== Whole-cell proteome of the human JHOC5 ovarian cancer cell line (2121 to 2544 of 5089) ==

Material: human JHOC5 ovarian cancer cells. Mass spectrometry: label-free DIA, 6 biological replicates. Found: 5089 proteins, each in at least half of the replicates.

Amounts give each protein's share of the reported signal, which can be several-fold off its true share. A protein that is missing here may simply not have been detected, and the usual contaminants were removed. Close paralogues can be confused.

U2SURP (U2 snRNP-associated SURP motif-containing protein): 66 ppm; PSPC1 (Paraspeckle component 1): 66 ppm; MCCC2 (Methylcrotonoyl-CoA carboxylase beta chain, mitochondrial): 66 ppm; TRMT6 (tRNA (adenine(58)-N(1))-methyltransferase non-catalytic subunit TRM6): 66 ppm; USP15 (Ubiquitin carboxyl-terminal hydrolase 15): 65 ppm; RBBP5 (Retinoblastoma-binding protein 5): 65 ppm; LRBA (Lipopolysaccharide-responsive and beige-like anchor protein): 65 ppm; GTF2B (Transcription initiation factor IIB): 65 ppm; FKBP9 (Peptidyl-prolyl cis-trans isomerase FKBP9): 65 ppm; FIP1L1 (Pre-mRNA 3'-end-processing factor FIP1): 65 ppm; GALNT14 (Polypeptide N-acetylgalactosaminyltransferase 14): 65 ppm; MRPS14 (Small ribosomal subunit protein uS14m): 65 ppm; ISY1 (Pre-mRNA-splicing factor ISY1 homolog): 65 ppm; MKRN2 (E3 ubiquitin-protein ligase makorin-2): 65 ppm; NSA2 (Ribosome biogenesis protein NSA2 homolog): 65 ppm; TIGAR (Fructose-2,6-bisphosphatase TIGAR): 65 ppm; SMARCE1 (SWI/SNF-related matrix-associated actin-dependent regulator of chromatin subfamily E member 1): 65 ppm.
ALG8 (Dolichyl pyrophosphate Glc1Man9GlcNAc2 alpha-1,3-glucosyltransferase): 65 ppm, seen in 5 of 6; KIAA0319L (Dyslexia-associated protein KIAA0319-like protein): 65 ppm, seen in 4 of 6; ZRANB2 (Zinc finger Ran-binding domain-containing protein 2): 65 ppm; MRPL44 (Large ribosomal subunit protein mL44): 65 ppm; ASCC3 (Activating signal cointegrator 1 complex subunit 3): 65 ppm; FBXO7 (F-box only protein 7): 65 ppm; TPMT (Thiopurine S-methyltransferase): 65 ppm; ECI1 (Enoyl-CoA delta isomerase 1, mitochondrial): 65 ppm; ARFGEF1 (Brefeldin A-inhibited guanine nucleotide-exchange protein 1): 65 ppm; KRR1 (KRR1 small subunit processome component homolog): 65 ppm; RAB3GAP1 (Rab3 GTPase-activating protein catalytic subunit): 65 ppm; ZNF384 (Zinc finger protein 384): 64 ppm; SMU1 (WD40 repeat-containing protein SMU1): 64 ppm; MARCKSL1 (MARCKS-related protein): 64 ppm; COASY (Bifunctional coenzyme A synthase): 64 ppm; HADH (Hydroxyacyl-coenzyme A dehydrogenase, mitochondrial): 64 ppm; YKT6 (Synaptobrevin homolog YKT6): 64 ppm.
UBASH3B (Ubiquitin-associated and SH3 domain-containing protein B): 64 ppm; EXOSC2 (Exosome complex component RRP4): 64 ppm; NBN (Nibrin): 64 ppm; COA4 (Cytochrome c oxidase assembly factor 4 homolog, mitochondrial): 64 ppm; BAIAP2 (BAR/IMD domain-containing adapter protein 2): 64 ppm; MON2 (Protein MON2 homolog): 64 ppm; AGL (Glycogen debranching enzyme): 64 ppm; RRAS (Ras-related protein R-Ras): 64 ppm; NUMB (Protein numb homolog): 64 ppm; GRWD1 (Glutamate-rich WD repeat-containing protein 1): 64 ppm; PPME1 (Protein phosphatase methylesterase 1): 64 ppm; ENO2 (Gamma-enolase): 64 ppm; TNFAIP2 (Tumor necrosis factor alpha-induced protein 2): 64 ppm; NDUFB5 (NADH dehydrogenase [ubiquinone] 1 beta subcomplex subunit 5, mitochondrial): 64 ppm; GNA11 (Guanine nucleotide-binding protein subunit alpha-11): 64 ppm; NEDD4L (E3 ubiquitin-protein ligase NEDD4-like): 64 ppm; PLEKHA5 (Pleckstrin homology domain-containing family A member 5): 64 ppm.
PATJ (InaD-like protein): 64 ppm; FAM50A (Protein FAM50A): 64 ppm; TSR1 (Pre-rRNA-processing protein TSR1 homolog): 64 ppm; LANCL1 (Glutathione S-transferase LANCL1): 64 ppm; RDH11 (Retinol dehydrogenase 11): 64 ppm; NAXE (NAD(P)H-hydrate epimerase): 64 ppm; WDR75 (WD repeat-containing protein 75): 64 ppm; AK6 (Adenylate kinase isoenzyme 6): 64 ppm; HIBADH (3-hydroxyisobutyrate dehydrogenase, mitochondrial): 64 ppm; CSNK1D (Casein kinase I isoform delta): 63 ppm; PDLIM5 (PDZ and LIM domain protein 5): 63 ppm; GSTT1 (Glutathione S-transferase theta-1): 63 ppm; CPSF3 (Cleavage and polyadenylation specificity factor subunit 3): 63 ppm; IVNS1ABP (Influenza virus NS1A-binding protein): 63 ppm; DIS3 (Exosome complex exonuclease RRP44): 63 ppm; UBL5 (Ubiquitin-like protein 5): 63 ppm; EED (Polycomb protein EED): 63 ppm.
OSBPL9 (Oxysterol-binding protein-related protein 9): 63 ppm; ADD1 (Alpha-adducin): 63 ppm; SLBP (Histone RNA hairpin-binding protein): 63 ppm, seen in 5 of 6; NAA25 (N-alpha-acetyltransferase 25, NatB auxiliary subunit): 63 ppm; CDKN2AIPNL (CDKN2AIP N-terminal-like protein): 63 ppm; ANLN (Anillin): 63 ppm; POLR2G (DNA-directed RNA polymerase II subunit RPB7): 63 ppm; S100A2 (Protein S100-A2): 63 ppm; MRPS27 (Small ribosomal subunit protein mS27): 63 ppm; MGST2 (Microsomal glutathione S-transferase 2): 63 ppm; S100A6 (Protein S100-A6): 63 ppm; GSK3B (Glycogen synthase kinase-3 beta): 63 ppm; EIF1 (Eukaryotic translation initiation factor 1): 63 ppm; NUP160 (Nuclear pore complex protein Nup160): 62 ppm; NUP210 (Nuclear pore membrane glycoprotein 210): 62 ppm; ARHGEF1 (Rho guanine nucleotide exchange factor 1): 62 ppm; MAGEA10 (Melanoma-associated antigen 10): 62 ppm.
CEMIP2 (Cell surface hyaluronidase CEMIP2): 62 ppm; CHD3/CHD4 (Chromodomain-helicase-DNA-binding protein 3): 62 ppm; LSM14A (Protein LSM14 homolog A): 62 ppm; NELFCD (Negative elongation factor C/D): 62 ppm; RAP1A (Ras-related protein Rap-1A): 62 ppm; GEMIN5 (Gem-associated protein 5): 62 ppm; MRPS33 (Small ribosomal subunit protein mS33): 62 ppm; CRYZL1 (Quinone oxidoreductase-like protein 1): 62 ppm; SMAP1 (Stromal membrane-associated protein 1): 62 ppm; ZNF326 (DBIRD complex subunit ZNF326): 62 ppm; CMTR1 (Cap-specific mRNA (nucleoside-2'-O-)-methyltransferase 1): 62 ppm; PLCB3 (1-phosphatidylinositol 4,5-bisphosphate phosphodiesterase beta-3): 62 ppm; EML4 (Echinoderm microtubule-associated protein-like 4): 62 ppm; TJP1 (Tight junction protein 1): 62 ppm; WDR74 (WD repeat-containing protein 74): 62 ppm; HACD3 (Very-long-chain (3R)-3-hydroxyacyl-CoA dehydratase 3): 62 ppm; ABCC1 (Multidrug resistance-associated protein 1): 62 ppm.
PSIP1 (PC4 and SFRS1-interacting protein): 61 ppm; UBE2H (Ubiquitin-conjugating enzyme E2 H): 61 ppm; EPS15 (Epidermal growth factor receptor substrate 15): 61 ppm; CUL3 (Cullin-3): 61 ppm; ZC3HAV1L (Zinc finger CCCH-type antiviral protein 1-like): 61 ppm; SPRYD4 (SPRY domain-containing protein 4): 61 ppm; PLOD1 (Procollagen-lysine,2-oxoglutarate 5-dioxygenase 1): 61 ppm; CDC42EP1 (Cdc42 effector protein 1): 61 ppm; LEMD2 (LEM domain-containing protein 2): 61 ppm; POLR1F (DNA-directed RNA polymerase I subunit RPA43): 61 ppm; SLC35A4 (SLC35A4 upstream open reading frame protein): 61 ppm; PFKFB2 (6-phosphofructo-2-kinase/fructose-2,6-bisphosphatase 2): 61 ppm; MAPK14 (Mitogen-activated protein kinase 14): 61 ppm; MRPL46 (Large ribosomal subunit protein mL46): 61 ppm; VPS37A (Vacuolar protein sorting-associated protein 37A): 61 ppm; HIKESHI (Protein Hikeshi): 61 ppm; SLC30A7 (Zinc transporter 7): 61 ppm.
LUC7L2 (Putative RNA-binding protein Luc7-like 2): 61 ppm; BABAM2 (BRISC and BRCA1-A complex member 2): 61 ppm; COA7 (Cytochrome c oxidase assembly factor 7): 61 ppm; PHPT1 (14 kDa phosphohistidine phosphatase): 61 ppm; BICC1 (Protein bicaudal C homolog 1): 61 ppm; MYL6B (Myosin light chain 6B): 61 ppm; AIP (AH receptor-interacting protein): 61 ppm; SCARB2 (Lysosome membrane protein 2): 61 ppm; AAAS (Aladin): 61 ppm; RRM1 (Ribonucleoside-diphosphate reductase large subunit): 61 ppm; DVL2 (Segment polarity protein dishevelled homolog DVL-2): 61 ppm; PARP4 (Protein mono-ADP-ribosyltransferase PARP4): 61 ppm; AP2A2 (AP-2 complex subunit alpha-2): 61 ppm; KBTBD4 (Kelch repeat and BTB domain-containing protein 4): 60 ppm, seen in 4 of 6; BTF3 (Transcription factor BTF3): 60 ppm; WASHC2A (WASH complex subunit 2A): 60 ppm; CHMP2B (Charged multivesicular body protein 2b): 60 ppm.
FIS1 (Mitochondrial fission 1 protein): 60 ppm; CSTF3 (Cleavage stimulation factor subunit 3): 60 ppm; EMC7 (Endoplasmic reticulum membrane protein complex subunit 7): 60 ppm; RETSAT (All-trans-retinol 13,14-reductase): 60 ppm; AP2S1 (AP-2 complex subunit sigma): 60 ppm; PPP3CA (Protein phosphatase 3 catalytic subunit alpha): 60 ppm; CD151 (CD151 antigen): 60 ppm; RAF1 (RAF proto-oncogene serine/threonine-protein kinase): 60 ppm; COPS3 (COP9 signalosome complex subunit 3): 60 ppm; KCT2 (Keratinocyte-associated transmembrane protein 2): 60 ppm; SEPHS1 (Selenide, water dikinase 1): 60 ppm; LSG1 (Large subunit GTPase 1 homolog): 60 ppm; PDZD11 (PDZ domain-containing protein 11): 60 ppm; KLC1 (Kinesin light chain 1): 60 ppm; CYFIP2 (Cytoplasmic FMR1-interacting protein 2): 60 ppm; PKP3 (Plakophilin-3): 60 ppm; MYBBP1A (Myb-binding protein 1A): 60 ppm.
BROX (BRO1 domain-containing protein BROX): 59 ppm; UBXN7 (UBX domain-containing protein 7): 59 ppm; GOLGA3 (Golgin subfamily A member 3): 59 ppm; TSFM (Elongation factor Ts, mitochondrial): 59 ppm; NT5DC1 (5'-nucleotidase domain-containing protein 1): 59 ppm; RABGGTA (Geranylgeranyl transferase type-2 subunit alpha): 59 ppm; LIMCH1 (LIM and calponin homology domains-containing protein 1): 59 ppm; RBM34 (RNA-binding protein 34): 59 ppm; OCRL (Inositol polyphosphate 5-phosphatase OCRL): 59 ppm; RIN1 (Ras and Rab interactor 1): 59 ppm; MRPS26 (Small ribosomal subunit protein mS26): 59 ppm; CHP1 (Calcineurin B homologous protein 1): 59 ppm; EXOSC8 (Exosome complex component RRP43): 59 ppm; NOL11 (Nucleolar protein 11): 59 ppm; SIRPA (Tyrosine-protein phosphatase non-receptor type substrate 1): 59 ppm; MRPS11 (Small ribosomal subunit protein uS11m): 59 ppm; SUCLG2 (Succinate--CoA ligase [GDP-forming] subunit beta, mitochondrial): 59 ppm.
OCIAD1 (OCIA domain-containing protein 1): 59 ppm; RACGAP1 (Rac GTPase-activating protein 1): 59 ppm; BAZ1B (Tyrosine-protein kinase BAZ1B): 59 ppm; WDHD1 (WD repeat and HMG-box DNA-binding protein 1): 59 ppm; ZC3HC1 (Zinc finger C3HC-type protein 1): 59 ppm; CCDC93 (Coiled-coil domain-containing protein 93): 59 ppm; DUSP23 (Dual specificity protein phosphatase 23): 59 ppm; GINS3 (DNA replication complex GINS protein PSF3): 59 ppm; TMED4 (Transmembrane emp24 domain-containing protein 4): 59 ppm; NOLC1 (Nucleolar and coiled-body phosphoprotein 1): 59 ppm; NUFIP2 (FMR1-interacting protein NUFIP2): 58 ppm; WDR33 (pre-mRNA 3' end processing protein WDR33): 58 ppm; DHRS4 (Dehydrogenase/reductase SDR family member 4): 58 ppm; AGO2 (Protein argonaute-2): 58 ppm; RALA (Ras-related protein Ral-A): 58 ppm; MRPL16 (Large ribosomal subunit protein uL16m): 58 ppm; TPK1 (Thiamine pyrophosphokinase 1): 58 ppm.
BYSL (Bystin): 58 ppm; SPTLC2 (Serine palmitoyltransferase 2): 58 ppm; SACM1L (Phosphatidylinositol-3-phosphatase SAC1): 58 ppm; APPL1 (DCC-interacting protein 13-alpha): 58 ppm; CCND1 (G1/S-specific cyclin-D1): 58 ppm; BID (BH3-interacting domain death agonist): 58 ppm; PUM1 (Pumilio homolog 1): 58 ppm; JUP (Junction plakoglobin): 58 ppm; PRPSAP1 (Phosphoribosyl pyrophosphate synthase-associated protein 1): 58 ppm; RPRD1A (Regulation of nuclear pre-mRNA domain-containing protein 1A): 58 ppm; CBX5 (Chromobox protein homolog 5): 58 ppm; LIPA (Lysosomal acid lipase/cholesteryl ester hydrolase): 58 ppm; RRM2 (Ribonucleoside-diphosphate reductase subunit M2): 58 ppm; DCTN1 (Dynactin subunit 1): 58 ppm; NHLRC2 (NHL repeat-containing protein 2): 58 ppm; MCAT (Malonyl-CoA-acyl carrier protein transacylase, mitochondrial): 58 ppm; NXN (Nucleoredoxin): 58 ppm.
OTUB2 (Ubiquitin thioesterase OTUB2): 58 ppm; SNX17 (Sorting nexin-17): 58 ppm; MCFD2 (Multiple coagulation factor deficiency protein 2): 58 ppm; NFU1 (NFU1 iron-sulfur cluster scaffold homolog, mitochondrial): 58 ppm; CRIP2 (Cysteine-rich protein 2): 58 ppm; RPAP3 (RNA polymerase II-associated protein 3): 58 ppm; QTRT1 (Queuine tRNA-ribosyltransferase catalytic subunit 1): 58 ppm; HS1BP3 (HCLS1-binding protein 3): 58 ppm; RAB29 (Ras-related protein Rab-7L1): 58 ppm; NAGLU (Alpha-N-acetylglucosaminidase): 57 ppm; HDGFL2 (Hepatoma-derived growth factor-related protein 2): 57 ppm; MRPL21 (Large ribosomal subunit protein bL21m): 57 ppm; OXA1L (Mitochondrial inner membrane protein OXA1L): 57 ppm; DCAF13 (DDB1- and CUL4-associated factor 13): 57 ppm; AMOTL2 (Angiomotin-like protein 2): 57 ppm, seen in 5 of 6; TMX2 (Thioredoxin-related transmembrane protein 2): 57 ppm; FAHD2A (Oxaloacetate tautomerase FAHD2A, mitochondrial): 57 ppm.
STXBP2 (Syntaxin-binding protein 2): 57 ppm; SHC1 (SHC-transforming protein 1): 57 ppm; WDR36 (WD repeat-containing protein 36): 57 ppm; NSUN4 (5-cytosine rRNA methyltransferase NSUN4): 57 ppm; ATP6AP1 (V-type proton ATPase subunit S1): 57 ppm; POLR1G (DNA-directed RNA polymerase I subunit RPA34): 57 ppm; COMMD4 (COMM domain-containing protein 4): 57 ppm; PTRH2 (Peptidyl-tRNA hydrolase 2, mitochondrial): 57 ppm; PCYT2 (Ethanolamine-phosphate cytidylyltransferase): 57 ppm; NT5E (5'-nucleotidase): 57 ppm; TPD52L1 (Tumor protein D53): 57 ppm; TATDN1 (Deoxyribonuclease TATDN1): 57 ppm; WRNIP1 (ATPase WRNIP1): 57 ppm; VPS35L (VPS35 endosomal protein-sorting factor-like): 57 ppm; NPC2 (NPC intracellular cholesterol transporter 2): 57 ppm; TMEM70 (Transmembrane protein 70, mitochondrial): 57 ppm; WDR3 (WD repeat-containing protein 3): 57 ppm.
NARS2 (Asparaginyl-tRNA synthetase): 57 ppm; CGGBP1 (CGG triplet repeat-binding protein 1): 57 ppm; TLE1 (Transducin-like enhancer protein 1): 57 ppm; DUSP12 (Dual specificity protein phosphatase 12): 56 ppm; CASP6 (Caspase-6): 56 ppm; UTP15 (U3 small nucleolar RNA-associated protein 15 homolog): 56 ppm; FAM120A (Constitutive coactivator of PPAR-gamma-like protein 1): 56 ppm; PAF1 (RNA polymerase II-associated factor 1 homolog): 56 ppm; THOP1 (Thimet oligopeptidase): 56 ppm; ATG7 (Ubiquitin-like modifier-activating enzyme ATG7): 56 ppm; MAPRE3 (Microtubule-associated protein RP/EB family member 3): 56 ppm; LYN (Tyrosine-protein kinase Lyn): 56 ppm; SEC23IP (SEC23-interacting protein): 56 ppm; NCAPH (Condensin complex subunit 2): 56 ppm; GNL1 (Guanine nucleotide-binding protein-like 1): 56 ppm; SAR1B (Small COPII coat GTPase SAR1B): 56 ppm; ZNF114 (Zinc finger protein 114): 56 ppm.
STAT6 (Signal transducer and activator of transcription 6): 56 ppm; MBD2 (Methyl-CpG-binding domain protein 2): 56 ppm; RUSF1 (RUS family member 1): 56 ppm; MRPL15 (Large ribosomal subunit protein uL15m): 56 ppm; PTBP3 (Polypyrimidine tract-binding protein 3): 56 ppm; NUBP2 (Cytosolic Fe-S cluster assembly factor NUBP2): 56 ppm; GLYR1 (Cytokine-like nuclear factor N-PAC): 56 ppm; CHMP1A (Charged multivesicular body protein 1a): 56 ppm; CLP1 (Polyribonucleotide 5'-hydroxyl-kinase Clp1): 56 ppm; ACTA2/ACTG2 (Actin, aortic smooth muscle): 56 ppm; PFKM (ATP-dependent 6-phosphofructokinase, muscle type): 56 ppm; ACIN1 (Apoptotic chromatin condensation inducer in the nucleus): 56 ppm; PTK7 (Inactive tyrosine-protein kinase 7): 56 ppm; UBFD1 (Ubiquitin domain-containing protein UBFD1): 56 ppm; FLOT1 (Flotillin-1): 56 ppm; HGD (Homogentisate 1,2-dioxygenase): 56 ppm; RNASEH2C (Ribonuclease H2 subunit C): 56 ppm, seen in 5 of 6.
DOCK4 (Dedicator of cytokinesis protein 4): 56 ppm; PHYKPL (5-phosphohydroxy-L-lysine phospho-lyase): 56 ppm; CANT1 (Soluble calcium-activated nucleotidase 1): 56 ppm; PDE12 (2',5'-phosphodiesterase 12): 55 ppm; MMS19 (MMS19 nucleotide excision repair protein homolog): 55 ppm; HINT3 (Adenosine 5'-monophosphoramidase HINT3): 55 ppm; SNX6 (Sorting nexin-6): 55 ppm; SCAMP3 (Secretory carrier-associated membrane protein 3): 55 ppm; HSD17B12 (Very-long-chain 3-oxoacyl-CoA reductase): 55 ppm; LTBP4 (Latent-transforming growth factor beta-binding protein 4): 55 ppm; GCLC (Glutamate--cysteine ligase catalytic subunit): 55 ppm; RMDN1 (Regulator of microtubule dynamics protein 1): 55 ppm; NAA10 (N-alpha-acetyltransferase 10): 55 ppm; ACYP1 (Acylphosphatase-1): 55 ppm; POLR3C (DNA-directed RNA polymerase III subunit RPC3): 55 ppm; LSM4 (U6 snRNA-associated Sm-like protein LSm4): 55 ppm; SNTB1 (Beta-1-syntrophin): 55 ppm.
STK24 (Serine/threonine-protein kinase 24): 55 ppm; AGTRAP (Type-1 angiotensin II receptor-associated protein): 55 ppm; MAP4K4 (Mitogen-activated protein kinase kinase kinase kinase 4): 55 ppm; POLR2H (DNA-directed RNA polymerases I, II, and III subunit RPABC3): 55 ppm; HSPBP1 (Hsp70-binding protein 1): 55 ppm; WASL (Actin nucleation-promoting factor WASL): 55 ppm; MCU (Calcium uniporter protein, mitochondrial): 55 ppm; RRP1B (Ribosomal RNA processing protein 1 homolog B): 55 ppm; COPS8 (COP9 signalosome complex subunit 8): 55 ppm; NOL3 (Nucleolar protein 3): 55 ppm; P3H1 (Prolyl 3-hydroxylase 1): 55 ppm; NCAPG (Condensin complex subunit 3): 55 ppm; CDH6 (Cadherin-6): 55 ppm; BNIP1 (Vesicle transport protein SEC20): 55 ppm; WARS1 (Tryptophan--tRNA ligase, cytoplasmic): 55 ppm; XPO5 (Exportin-5): 55 ppm; CLPB (Mitochondrial disaggregase): 55 ppm.
ARMC1 (Armadillo repeat-containing protein 1): 55 ppm; TPP1 (Tripeptidyl-peptidase 1): 55 ppm; CCDC43 (Coiled-coil domain-containing protein 43): 55 ppm; ITGA2 (Integrin alpha-2): 54 ppm; PSTPIP2 (Proline-serine-threonine phosphatase-interacting protein 2): 54 ppm; PARD3 (Partitioning defective 3 homolog): 54 ppm; BMS1 (Ribosome biogenesis protein BMS1 homolog): 54 ppm; ADAM9 (Disintegrin and metalloproteinase domain-containing protein 9): 54 ppm; SMCHD1 (Structural maintenance of chromosomes flexible hinge domain-containing protein 1): 54 ppm; CLPX (ATP-dependent clpX-like chaperone, mitochondrial): 54 ppm; AIG1 (Androgen-induced gene 1 protein): 54 ppm; SLC39A10 (Zinc transporter ZIP10): 54 ppm; SNAP23 (Synaptosomal-associated protein 23): 54 ppm; RHPN2 (Rhophilin-2): 54 ppm; RAB5A (Ras-related protein Rab-5A): 54 ppm; NCS1 (Neuronal calcium sensor 1): 54 ppm; LMCD1 (LIM and cysteine-rich domains protein 1): 54 ppm.
MARCHF5 (E3 ubiquitin-protein ligase MARCHF5): 54 ppm; ASCC2 (Activating signal cointegrator 1 complex subunit 2): 54 ppm; UBE2A (Ubiquitin-conjugating enzyme E2 A): 54 ppm; CYB5R4 (Cytochrome b5 reductase 4): 54 ppm, seen in 5 of 6; PRPF38A (Pre-mRNA-splicing factor 38A): 54 ppm; HSP90AB4P (Putative heat shock protein HSP 90-beta 4): 54 ppm; TXNRD2 (Thioredoxin reductase 2, mitochondrial): 54 ppm; RPF2 (Ribosome production factor 2 homolog): 54 ppm; LSR (Lipolysis-stimulated lipoprotein receptor): 54 ppm; PFKL (ATP-dependent 6-phosphofructokinase, liver type): 54 ppm; ANXA6 (Annexin A6): 54 ppm; EIF2AK2 (Interferon-induced, double-stranded RNA-activated protein kinase): 54 ppm; NIPSNAP1 (Protein NipSnap homolog 1): 54 ppm; SEH1L (Nucleoporin SEH1): 54 ppm; THOC2 (THO complex subunit 2): 54 ppm; KPNA4 (Importin subunit alpha-3): 54 ppm; POLA1 (DNA polymerase alpha catalytic subunit): 53 ppm.
SART1 (U4/U6.U5 tri-snRNP-associated protein 1): 53 ppm; THEM6 (Protein THEM6): 53 ppm; TMT1A (Thiol S-methyltransferase TMT1A): 53 ppm; PPP6R1 (Serine/threonine-protein phosphatase 6 regulatory subunit 1): 53 ppm; MICAL2 ([F-actin]-monooxygenase MICAL2): 53 ppm; MRPL2 (Large ribosomal subunit protein uL2m): 53 ppm; P4HA1 (Prolyl 4-hydroxylase subunit alpha-1): 53 ppm; AQR (RNA helicase aquarius): 53 ppm; RAB1B (Ras-related protein Rab-1B): 53 ppm; HBS1L (HBS1-like protein): 53 ppm; SRRM1 (Serine/arginine repetitive matrix protein 1): 53 ppm; AACS (Acetoacetyl-CoA synthetase): 53 ppm; AKAP13 (A-kinase anchor protein 13): 53 ppm; RCL1 (RNA 3'-terminal phosphate cyclase-like protein): 53 ppm; FGF2 (Fibroblast growth factor 2): 53 ppm; DEGS1 (Sphingolipid delta(4)-desaturase DES1): 53 ppm; ARMC8 (Armadillo repeat-containing protein 8): 53 ppm.
SKIC3 (Superkiller complex protein 3): 53 ppm; ABHD10 (Palmitoyl-protein thioesterase ABHD10, mitochondrial): 53 ppm; PREB (Guanine nucleotide-exchange factor SEC12): 53 ppm; PALLD (Palladin): 53 ppm; U2AF1 (Splicing factor U2AF 35 kDa subunit): 53 ppm; HERC4 (Probable E3 ubiquitin-protein ligase HERC4): 52 ppm; CBFB (Core-binding factor subunit beta): 52 ppm; KDM2A (Lysine-specific demethylase 2A): 52 ppm; IFT25 (Intraflagellar transport protein 25 homolog): 52 ppm; PSME4 (Proteasome activator complex subunit 4): 52 ppm; CCDC124 (Coiled-coil domain-containing protein 124): 52 ppm; GBF1 (Golgi-specific brefeldin A-resistance guanine nucleotide exchange factor 1): 52 ppm; NEK9 (Serine/threonine-protein kinase Nek9): 52 ppm; COPS7A (COP9 signalosome complex subunit 7a): 52 ppm; NEMF (Ribosome quality control complex subunit NEMF): 52 ppm; MYH11 (Myosin-11): 52 ppm; POLR2E (DNA-directed RNA polymerases I, II, and III subunit RPABC1): 52 ppm.
PHAX (Phosphorylated adapter RNA export protein): 52 ppm; NUBP1 (Cytosolic Fe-S cluster assembly factor NUBP1): 52 ppm; NDUFA5 (NADH dehydrogenase [ubiquinone] 1 alpha subcomplex subunit 5): 52 ppm; GABPA (GA-binding protein alpha chain): 52 ppm; FAM98A (Protein FAM98A): 52 ppm; NCK2 (Cytoplasmic protein NCK2): 52 ppm; PLAA (Phospholipase A-2-activating protein): 52 ppm; LAMB3 (Laminin subunit beta-3): 52 ppm; PDLIM1 (PDZ and LIM domain protein 1): 52 ppm; FHOD1 (FH1/FH2 domain-containing protein 1): 52 ppm; EDRF1 (Erythroid differentiation-related factor 1): 52 ppm, seen in 5 of 6; TOP2B (DNA topoisomerase 2-beta): 52 ppm; VRK1 (Serine/threonine-protein kinase VRK1): 52 ppm; NOL9 (Polynucleotide 5'-hydroxyl-kinase NOL9): 52 ppm; MPP1 (55 kDa erythrocyte membrane protein): 52 ppm; PLCG1 (1-phosphatidylinositol 4,5-bisphosphate phosphodiesterase gamma-1): 52 ppm; GOSR1 (Golgi SNAP receptor complex member 1): 52 ppm.
CDKN2AIP (CDKN2A-interacting protein): 52 ppm; DHX33 (ATP-dependent RNA helicase DHX33): 52 ppm; CRYM (Ketimine reductase mu-crystallin): 52 ppm; DDAH2 (Putative hydrolase DDAH2): 51 ppm; SEC23B (Protein transport protein Sec23B): 51 ppm; RPL7L1 (Ribosomal protein uL30-like): 51 ppm; LUC7L3 (Luc7-like protein 3): 51 ppm; LARP4B (La-related protein 4B): 51 ppm; RAP1GDS1 (Rap1 GTPase-GDP dissociation stimulator 1): 51 ppm; RPA3 (Replication protein A 14 kDa subunit): 51 ppm; SYNJ2BP (Synaptojanin-2-binding protein): 51 ppm; GSPT2 (Eukaryotic peptide chain release factor GTP-binding subunit ERF3B): 51 ppm; CIRBP (Cold-inducible RNA-binding protein): 51 ppm; NDUFS4 (NADH dehydrogenase [ubiquinone] iron-sulfur protein 4, mitochondrial): 51 ppm; PARVB/PARVA (Beta-parvin): 51 ppm; MIPEP (Mitochondrial intermediate peptidase): 51 ppm; PYM1 (Partner of Y14 and mago): 51 ppm.
GSK3A (Glycogen synthase kinase-3 alpha): 51 ppm; DIMT1 (Dimethyladenosine transferase): 51 ppm; BICD2 (Protein bicaudal D homolog 2): 51 ppm; KNTC1 (Kinetochore-associated protein 1): 51 ppm; NT5C2 (Cytosolic purine 5'-nucleotidase): 51 ppm; BCAS2 (Pre-mRNA-splicing factor SPF27): 51 ppm; SCYL1 (N-terminal kinase-like protein): 51 ppm; AFDN (Afadin): 51 ppm; MGME1 (Mitochondrial genome maintenance exonuclease 1): 51 ppm; RGS20 (Regulator of G-protein signaling 20): 51 ppm; RAB27A (Ras-related protein Rab-27A): 51 ppm; ERLIN1 (Erlin-1): 51 ppm; SHROOM1 (Protein Shroom1): 51 ppm, seen in 5 of 6; ADAM10 (Disintegrin and metalloproteinase domain-containing protein 10): 51 ppm; CNOT2 (CCR4-NOT transcription complex subunit 2): 51 ppm; THG1L (Probable tRNA(His) guanylyltransferase): 51 ppm.